## Yarrowia lipolytica DPH2 (Note:Similar to DPH2 2-(3-amino-3-carboxypropyl)histidine synthase subunit 2 (Yarrowia lipolytica (strain CLIB 122 / E 150))) [YALI_ATCC20460_A006320.1]

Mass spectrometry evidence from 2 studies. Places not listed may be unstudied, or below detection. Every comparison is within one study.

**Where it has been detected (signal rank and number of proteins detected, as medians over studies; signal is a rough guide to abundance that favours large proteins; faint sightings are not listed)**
cultured cells	rank 3100 of 4500 (1 study)

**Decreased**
29 h vs 8 h [Yarrowia lipolytica W29 cells in a time-course culture]: 1.6-fold (n=2)
50 h vs 8 h [Yarrowia lipolytica W29 cells in a time-course culture]: 1.7-fold (n=3)